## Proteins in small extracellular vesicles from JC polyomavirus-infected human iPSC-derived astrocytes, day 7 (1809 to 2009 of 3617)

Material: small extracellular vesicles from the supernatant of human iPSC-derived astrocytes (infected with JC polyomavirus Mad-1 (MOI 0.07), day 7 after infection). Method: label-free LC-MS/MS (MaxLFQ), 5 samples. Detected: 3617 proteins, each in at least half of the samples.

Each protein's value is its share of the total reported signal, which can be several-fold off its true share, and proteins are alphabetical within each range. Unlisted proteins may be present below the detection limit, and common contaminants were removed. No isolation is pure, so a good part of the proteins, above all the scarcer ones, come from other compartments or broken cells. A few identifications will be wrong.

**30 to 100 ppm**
- SVIL – Supervillin  annotated in: cell membrane and cytoplasm

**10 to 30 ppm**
- AAK1 – AP2-associated protein kinase 1  annotated in: cell membrane and membrane
- ABI3BP – Target of Nesh-SH3  annotated in: secreted
- ACVR1 – Activin receptor type-1  annotated in: membrane
- ADK – Adenosine kinase  annotated in: nucleus and cytoplasm
- ADRM1 – Proteasomal ubiquitin receptor ADRM1  annotated in: cytoplasm and nucleus
- AIFM1 – Apoptosis-inducing factor 1, mitochondrial  annotated in: mitochondrion and cytoplasm
- AKAP5 – A-kinase anchor protein 5  annotated in: postsynaptic recycling endosome membrane and cell projection
- ALDH4A1 – Delta-1-pyrroline-5-carboxylate dehydrogenase, mitochondrial  annotated in: mitochondrion
- ANKIB1 – Ankyrin repeat and IBR domain-containing protein 1
- ARHGAP12 – Rho GTPase-activating protein 12
- ARHGAP35 – Rho GTPase-activating protein 35  annotated in: cytoplasm and cytoskeleton
- ARHGEF10 – Rho guanine nucleotide exchange factor 10
- ARHGEF6 – Rho guanine nucleotide exchange factor 6  annotated in: cell projection and lamellipodium
- ARHGEF7 – Rho guanine nucleotide exchange factor 7  annotated in: cell junction and focal adhesion
- ATP11C – Phospholipid-transporting ATPase IG  annotated in: cell membrane and endoplasmic reticulum
- ATP13A1 – Endoplasmic reticulum transmembrane helix translocase  annotated in: endoplasmic reticulum
- ATP2C1 – Calcium-transporting ATPase type 2C member 1  annotated in: Golgi
- ATP6V1F – V-type proton ATPase subunit F  annotated in: cytoplasmic vesicle and secretory vesicle
- ATRN – Attractin  annotated in: cell membrane and secreted
- BCL2L12 – Bcl-2-like protein 12
- BCR – Breakpoint cluster region protein  annotated in: postsynaptic density and cell projection
- BICD2 – Protein bicaudal D homolog 2  annotated in: Golgi and cytoplasm
- BLOC1S2 – Biogenesis of lysosome-related organelles complex 1 subunit 2  annotated in: cytoplasm and cytoskeleton
- BMPR2 – Bone morphogenetic protein receptor type-2  annotated in: cell membrane
- C11orf54 – Ester hydrolase C11orf54  annotated in: nucleus and cytoplasm
- CAMK2G – Calcium/calmodulin-dependent protein kinase type II subunit gamma  annotated in: sarcoplasmic reticulum membrane
- CC2D1B – Coiled-coil and C2 domain-containing protein 1B  annotated in: nucleus
- CCDC124 – Coiled-coil domain-containing protein 124  annotated in: cytoplasm and cytoskeleton
- CCDC47 – PAT complex subunit CCDC47  annotated in: endoplasmic reticulum and rough endoplasmic reticulum membrane
- CCDC93 – Coiled-coil domain-containing protein 93  annotated in: early endosome
- CCM2 – Cerebral cavernous malformations 2 protein  annotated in: cytoplasm
- CCNB1 – G2/mitotic-specific cyclin-B1  annotated in: cytoplasm and nucleus
- CHRDL1 – Chordin-like protein 1  annotated in: secreted
- CLCN3 – H(+)/Cl(-) exchange transporter 3  annotated in: early endosome membrane and late endosome membrane
- COPS2 – COP9 signalosome complex subunit 2  annotated in: cytoplasm and nucleus
- COPZ1 – Coatomer subunit zeta-1  annotated in: cytoplasm and Golgi
- CPOX – Oxygen-dependent coproporphyrinogen-III oxidase, mitochondrial  annotated in: mitochondrion
- CUL3 – Cullin-3  annotated in: nucleus and Golgi
- DCUN1D3 – DCN1-like protein 3  annotated in: cell membrane and cytoplasm
- DEK – Protein DEK  annotated in: nucleus
- DHRS7 – Dehydrogenase/reductase SDR family member 7  annotated in: endoplasmic reticulum
- DKC1 – H/ACA ribonucleoprotein complex subunit DKC1  annotated in: nucleus and nucleolus
- DKK3 – Dickkopf-related protein 3  annotated in: secreted
- DNAJB4 – DnaJ homolog subfamily B member 4  annotated in: cytoplasm and cell membrane
- DOCK10 – Dedicator of cytokinesis protein 10  annotated in: nucleus and cytoplasm
- EDF1 – Endothelial differentiation-related factor 1  annotated in: cytoplasm and nucleus
- EIF2B3 – Translation initiation factor eIF2B subunit gamma  annotated in: cytoplasm and cytosol
- EIF3G – Eukaryotic translation initiation factor 3 subunit G  annotated in: cytoplasm and nucleus
- EMILIN1 – EMILIN-1  annotated in: secreted and extracellular space
- EPN1 – Epsin-1  annotated in: cytoplasm and cell membrane
- ETHE1 – Persulfide dioxygenase ETHE1, mitochondrial  annotated in: cytoplasm and nucleus
- EVA1B – Protein eva-1 homolog B  annotated in: membrane
- EXOC5 – Exocyst complex component 5  annotated in: cytoplasm and midbody
- F11R – Junctional adhesion molecule A  annotated in: cell junction and tight junction
- FAM177A1 – Protein FAM177A1
- FAM98B – Protein FAM98B  annotated in: nucleus and cytoplasm
- FBLN1 – Fibulin-1  annotated in: secreted and extracellular space
- FDXR – NADPH:adrenodoxin oxidoreductase, mitochondrial  annotated in: mitochondrion
- FHL3 – Four and a half LIM domains protein 3  annotated in: nucleus and cytoplasm
- GAPVD1 – GTPase-activating protein and VPS9 domain-containing protein 1  annotated in: membrane and endosome
- GAR1 – H/ACA ribonucleoprotein complex subunit 1  annotated in: nucleus and nucleolus
- GATD1 – Glutamine amidotransferase-like class 1 domain-containing protein 1  annotated in: secreted and early endosome
- GATM – Glycine amidinotransferase, mitochondrial  annotated in: mitochondrion and cytoplasm
- GBA1 – Lysosomal acid glucosylceramidase  annotated in: lysosome
- GCLM – Glutamate--cysteine ligase regulatory subunit
- GLRX – Glutaredoxin-1  annotated in: cytoplasm
- GMDS – GDP-mannose 4,6 dehydratase
- GNG11 – Guanine nucleotide-binding protein G(I)/G(S)/G(O) subunit gamma-11  annotated in: cell membrane
- GOLGA7 – Golgin subfamily A member 7  annotated in: Golgi
- GOSR2 – Golgi SNAP receptor complex member 2  annotated in: Golgi and endoplasmic reticulum
- GOT2 – Aspartate aminotransferase, mitochondrial  annotated in: mitochondrion and cell membrane
- GSTO1 – Glutathione S-transferase omega-1  annotated in: cytoplasm and cytosol
- GTPBP1 – GTP-binding protein 1  annotated in: cytoplasm
- GULP1 – PTB domain-containing engulfment adapter protein 1  annotated in: cytoplasm
- HACD3 – Very-long-chain (3R)-3-hydroxyacyl-CoA dehydratase 3  annotated in: endoplasmic reticulum
- HDHD2 – Haloacid dehalogenase-like hydrolase domain-containing protein 2
- HIP1 – Huntingtin-interacting protein 1  annotated in: cytoplasm and nucleus
- HPCAL1 – Hippocalcin-like protein 1  annotated in: membrane
- HS3ST3B1 – Heparan sulfate glucosamine 3-O-sulfotransferase 3B1  annotated in: Golgi
- IGBP1 – Immunoglobulin-binding protein 1  annotated in: cytoplasm
- ILF2 – Interleukin enhancer-binding factor 2  annotated in: nucleus and nucleolus
- INPP5A – Inositol polyphosphate-5-phosphatase A  annotated in: cell membrane and cell projection
- JPT1 – Jupiter microtubule associated homolog 1  annotated in: nucleus and cytoplasm
- KIAA1217 – Sickle tail protein homolog  annotated in: cytoplasm and cytoskeleton
- KIF4A – Chromosome-associated kinesin KIF4A  annotated in: nucleus and cytoplasm
- KYAT3 – Kynurenine--oxoglutarate transaminase 3
- LAMA1 – Laminin subunit alpha-1  annotated in: secreted and extracellular space
- LARP1 – La-related protein 1  annotated in: cytoplasm and cytoplasmic granule
- LDHA – L-lactate dehydrogenase A chain  annotated in: cytoplasm
- LHFPL6 – LHFPL tetraspan subfamily member 6 protein  annotated in: membrane
- LIN7A – Protein lin-7 homolog A  annotated in: cell membrane and basolateral cell membrane
- LMAN2 – Vesicular integral-membrane protein VIP36  annotated in: endoplasmic reticulum and Golgi
- LNPEP – Leucyl-cystinyl aminopeptidase  annotated in: cell membrane and secreted
- LRRC4B – Leucine-rich repeat-containing protein 4B  annotated in: membrane and presynaptic cell membrane
- LSM12 – Protein LSM12  annotated in: cytoplasm
- LSM3 – U6 snRNA-associated Sm-like protein LSm3  annotated in: nucleus
- LSM4 – U6 snRNA-associated Sm-like protein LSm4  annotated in: nucleus
- LSM5 – U6 snRNA-associated Sm-like protein LSm5  annotated in: nucleus
- LZTS1 – Leucine zipper putative tumor suppressor 1  annotated in: cytoplasm and cell membrane
- MAP2K2 – Dual specificity mitogen-activated protein kinase kinase 2  annotated in: cytoplasm and membrane
- MCM6 – DNA replication licensing factor MCM6  annotated in: nucleus and chromosome
- MICAL3 – [F-actin]-monooxygenase MICAL3  annotated in: cytoplasm and cell cortex
- MMP2 – 72 kDa type IV collagenase  annotated in: secreted and extracellular space
- MSI1 – RNA-binding protein Musashi homolog 1  annotated in: cytoplasm and nucleus
- MYG1 – MYG1 exonuclease  annotated in: nucleus and nucleoplasm
- NAE1 – NEDD8-activating enzyme E1 regulatory subunit  annotated in: cell membrane
- NCK1 – SH2/SH3 adapter protein NCK1  annotated in: cytoplasm and endoplasmic reticulum
- NEGR1 – Neuronal growth regulator 1  annotated in: cell membrane
- NENF – Neudesin  annotated in: secreted and extracellular space
- NHS – Actin remodeling regulator NHS  annotated in: apical cell membrane and cell projection
- NIT1 – Deaminated glutathione amidase  annotated in: mitochondrion and cytoplasm
- NMT1 – Glycylpeptide N-tetradecanoyltransferase 1  annotated in: cytoplasm and cytosol
- NRG1 – Pro-neuregulin-1, membrane-bound isoform  annotated in: cell membrane and secreted
- NTM – Neurotrimin  annotated in: cell membrane
- OPA1 – Dynamin-like GTPase OPA1, mitochondrial  annotated in: mitochondrion
- OXCT1 – Succinyl-CoA:3-ketoacid coenzyme A transferase 1, mitochondrial  annotated in: mitochondrion
- PCYT2 – Ethanolamine-phosphate cytidylyltransferase
- PDZD11 – PDZ domain-containing protein 11  annotated in: secreted and cytoplasm
- PGM2 – Phosphopentomutase  annotated in: cytoplasm and cytosol
- PI4K2A – Phosphatidylinositol 4-kinase type 2-alpha  annotated in: Golgi and membrane raft
- PIGS – GPI-anchor transamidase component PIGS  annotated in: endoplasmic reticulum
- PIP4K2C – Phosphatidylinositol 5-phosphate 4-kinase type-2 gamma  annotated in: endoplasmic reticulum and cytoplasm
- PNN – Pinin  annotated in: nucleus and cell junction
- PNPO – Pyridoxine-5'-phosphate oxidase
- POFUT1 – GDP-fucose protein O-fucosyltransferase 1  annotated in: endoplasmic reticulum
- POLR1C – DNA-directed RNA polymerases I and III subunit RPAC1  annotated in: nucleus and nucleolus
- POLR2B – DNA-directed RNA polymerase II subunit RPB2  annotated in: nucleus
- PPID – Peptidyl-prolyl cis-trans isomerase D  annotated in: cytoplasm and nucleus
- PPM1A – Protein phosphatase 1A  annotated in: nucleus and cytoplasm
- PPM1F – Protein phosphatase 1F
- PPP1R14B – Protein phosphatase 1 regulatory subunit 14B  annotated in: cytoplasm
- PPP2R5D – Serine/threonine-protein phosphatase 2A 56 kDa regulatory subunit delta isoform  annotated in: cytoplasm and nucleus
- PRAF2 – PRA1 family protein 2  annotated in: endosome membrane
- PRPF8 – Pre-mRNA-processing-splicing factor 8  annotated in: nucleus
- PSMD8 – 26S proteasome non-ATPase regulatory subunit 8
- PSPC1 – Paraspeckle component 1  annotated in: nucleus and nucleolus
- PTK2 – Focal adhesion kinase 1  annotated in: cell junction and focal adhesion
- PURA – Transcriptional activator protein Pur-alpha  annotated in: nucleus
- PXN – Paxillin  annotated in: cytoplasm and cytoskeleton
- PYCR3 – Pyrroline-5-carboxylate reductase 3  annotated in: cytoplasm
- RAB3GAP1 – Rab3 GTPase-activating protein catalytic subunit  annotated in: cytoplasm and endoplasmic reticulum
- RAB4A – Ras-related protein Rab-4A  annotated in: membrane and cytoplasm
- RABEP1 – Rab GTPase-binding effector protein 1  annotated in: cytoplasm and early endosome
- RAD50 – DNA repair protein RAD50  annotated in: nucleus and chromosome
- RCC1 – Regulator of chromosome condensation  annotated in: nucleus and chromosome
- RDH11 – Retinol dehydrogenase 11  annotated in: endoplasmic reticulum
- RELA – Transcription factor p65  annotated in: nucleus and cytoplasm
- RELL1 – RELT-like protein 1  annotated in: cell membrane
- REPS1 – RalBP1-associated Eps domain-containing protein 1  annotated in: membrane and clathrin-coated pit
- RGS17 – Regulator of G-protein signaling 17  annotated in: membrane and synapse
- RIC8A – Chaperone Ric-8A  annotated in: cytoplasm and cell cortex
- RPE – Ribulose-phosphate 3-epimerase
- SAE1 – SUMO-activating enzyme subunit 1  annotated in: nucleus
- SAR1A – Small COPII coat GTPase SAR1A  annotated in: endoplasmic reticulum and Golgi
- SCAMP4 – Secretory carrier-associated membrane protein 4  annotated in: membrane
- SCOC – Short coiled-coil protein  annotated in: Golgi and cytoplasm
- SCP2 – Sterol carrier protein 2  annotated in: peroxisome and cytoplasm
- SCUBE3 – Signal peptide, CUB and EGF-like domain-containing protein 3  annotated in: secreted and cell surface
- SEMA3A – Semaphorin-3A  annotated in: secreted
- SEPTIN8 – Septin-8  annotated in: cytoplasm and cytoskeleton
- SF1 – Splicing factor 1  annotated in: nucleus
- SF3A3 – Splicing factor 3A subunit 3  annotated in: nucleus
- SF3B1 – Splicing factor 3B subunit 1  annotated in: nucleus
- SH3KBP1 – SH3 domain-containing kinase-binding protein 1  annotated in: cytoplasm and cytoskeleton
- SLC25A5 – ADP/ATP translocase 2  annotated in: mitochondrion and membrane
- SMAD1 – Mothers against decapentaplegic homolog 1  annotated in: cytoplasm and nucleus
- SMARCC2 – SWI/SNF complex subunit SMARCC2  annotated in: nucleus
- SMOC2 – SPARC-related modular calcium-binding protein 2  annotated in: secreted and extracellular space
- SNRPF – Small nuclear ribonucleoprotein F  annotated in: cytoplasm and cytosol
- SNX9 – Sorting nexin-9  annotated in: cytoplasmic vesicle membrane and cell membrane
- SOD2 – Superoxide dismutase [Mn], mitochondrial  annotated in: mitochondrion
- SORBS1 – Sorbin and SH3 domain-containing protein 1  annotated in: cell junction and adherens junction
- SPART – Spartin  annotated in: cytoplasm and midbody
- SRGAP3 – SLIT-ROBO Rho GTPase-activating protein 3
- SRPRB – Signal recognition particle receptor subunit beta  annotated in: endoplasmic reticulum
- STAU2 – Double-stranded RNA-binding protein Staufen homolog 2  annotated in: cytoplasm and nucleus
- STEAP3 – Metalloreductase STEAP3  annotated in: endosome membrane
- STIM1 – Stromal interaction molecule 1  annotated in: cell membrane and endoplasmic reticulum
- STK38L – Serine/threonine-protein kinase 38-like  annotated in: cytoplasm and cytoskeleton
- SUPT5H – Transcription elongation factor SPT5  annotated in: nucleus
- SYT1 – Synaptotagmin-1  annotated in: cytoplasmic vesicle and secretory vesicle membrane
- TANC1 – Protein TANC1  annotated in: postsynaptic density
- TAPBP – Tapasin  annotated in: endoplasmic reticulum
- TBC1D10A – TBC1 domain family member 10A  annotated in: cell projection and microvillus
- TCEA1 – Transcription elongation factor A protein 1  annotated in: nucleus
- TES – Testin  annotated in: cytoplasm and cell junction
- TFG – Protein TFG  annotated in: endoplasmic reticulum
- TSC22D1 – TSC22 domain family protein 1  annotated in: cytoplasm and nucleus
- UACA – Uveal autoantigen with coiled-coil domains and ankyrin repeats  annotated in: nucleus and cytoplasm
- UBAP2L – Ubiquitin-associated protein 2-like  annotated in: nucleus and chromosome
- UBTD2 – Ubiquitin domain-containing protein 2  annotated in: cytoplasm
- UBXN1 – UBX domain-containing protein 1  annotated in: cytoplasm
- UMPS – Uridine 5'-monophosphate synthase
- USP9X – Ubiquitin carboxyl-terminal hydrolase 9X  annotated in: cytoplasm and cytosol
- VANGL2 – Vang-like protein 2  annotated in: cell membrane
- VTI1B – Vesicle transport through interaction with t-SNAREs homolog 1B  annotated in: early endosome membrane and late endosome membrane
- WASH3P/WASH2P/WASHC1 – Putative WAS protein family homolog 3  annotated in: early endosome and early endosome membrane
- WASL – Actin nucleation-promoting factor WASL  annotated in: cytoplasm and cytoskeleton
- XPR1 – Solute carrier family 53 member 1  annotated in: cell membrane
- XRN2 – 5'-3' exoribonuclease 2  annotated in: nucleus and nucleolus